== Proteins captured by pyridoxal probe PL11 in live Escherichia coli K12 ΔpdxJ, compared with DMSO ==

Pyridoxal analogues carrying an alkyne handle are taken up by bacteria, phosphorylated by pyridoxal kinase and then bound as stand-ins for the cofactor pyridoxal phosphate (PLP) by PLP-dependent enzymes. This E. coli K12 strain lacks pdxJ, so it cannot make PLP itself and relies on external pyridoxal. Live cells were given probe PL11 or DMSO for 2 h. After lysis, the probe–enzyme Schiff bases were fixed by borohydride reduction, clicked to biotin and pulled down on avidin beads.

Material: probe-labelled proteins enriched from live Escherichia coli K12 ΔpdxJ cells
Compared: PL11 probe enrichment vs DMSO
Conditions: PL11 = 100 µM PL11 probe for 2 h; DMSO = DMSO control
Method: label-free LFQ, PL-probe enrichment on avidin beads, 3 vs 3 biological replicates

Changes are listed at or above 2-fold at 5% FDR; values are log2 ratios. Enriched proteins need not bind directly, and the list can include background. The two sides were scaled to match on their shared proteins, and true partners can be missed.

Of 1034 proteins tested, 13 were enriched.

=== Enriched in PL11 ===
metB | +5.8, 3/3 agree, q=3e-09
metC | +4.4, 3/3 agree, q=0.003
selA | +3.7, 3/3 agree, q=0.002
aspC | +3.3, 3/3 agree, q=2e-07
glmU | +2.8, 3/3 agree, q=4e-06
wecE | +2.6, 3/3 agree, q=0.004
trpB | +2.5, 3/3 agree, q=4e-05
yggS | +2.2, 3/3 agree, q=0.03
iscS | +2.0, 3/3 agree, q=3e-05
dcyD | +1.9, 3/3 agree, q=0.0002
folE | +1.8, 3/3 agree, q=3e-05
serC | +1.5, 3/3 agree, q=0.001
panC | +1.1, 3/3 agree, q=0.01

Most proteins enriched here are known PLP-dependent enzymes. They include the methionine-pathway enzymes MetB and MetC, selenocysteine synthase SelA, the aminotransferases AspC, SerC and WecE, tryptophan synthase TrpB, cysteine desulfurase IscS and D-cysteine desulfhydrase DcyD, along with the PLP homeostasis protein YggS. GlmU, FolE and PanC do not use PLP, and they may be bystanders or off-target binders of the probe.